## B'BETA (Serine/threonine protein phosphatase 2A 57 kDa regulatory subunit B' beta isoform) in Arabidopsis thaliana

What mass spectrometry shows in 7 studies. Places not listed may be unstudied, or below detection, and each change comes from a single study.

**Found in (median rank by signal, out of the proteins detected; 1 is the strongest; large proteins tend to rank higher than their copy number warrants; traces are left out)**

leaf epidermis: #2500 of 3700 (1 study)
seedling: #3400 of 6100 (1 study)
seed: #4300 of 7800 (1 study)
root: #3800 of 6100 (2 studies, 2800 to 4800)
whole plant: #4900 of 8400 (2 studies, 3500 to 6300)

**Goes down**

Arabidopsis thaliana plants | nitrogen starvation vs control with nitrogen, in atg5 knockout | 4x (n=4)
Arabidopsis thaliana plants | carbon starvation vs control with carbon, in atg7 knockout | 2.5x (n=4)